**UDP-N-acetylglucosamine--peptide N-acetylglucosaminyltransferase 110 kDa subunit (ogt.1) in Danio rerio [A0A0R4IVJ0]**

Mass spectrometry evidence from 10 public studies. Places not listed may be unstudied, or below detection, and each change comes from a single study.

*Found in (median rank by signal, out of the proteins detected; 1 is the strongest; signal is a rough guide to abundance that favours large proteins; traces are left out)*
  sperm: rank 680 of 4700 (1 study)
  larva: rank 860 of 3700 (2 studies, 620 to 1100)
  PAC2 cells: rank 1300 of 6400 (1 study)
  testis: rank 610 of 1100 (1 study)
  eye: rank 1100 of 2700 (1 study)
  atrium: rank 1500 of 5300 (1 study)
  embryo: rank 880 of 1500 (1 study)
  ventricle: rank 1600 of 5000 (1 study)
  larval trunk: rank 2200 of 5700 (1 study)
  liver: rank 2700 of 5200 (1 study)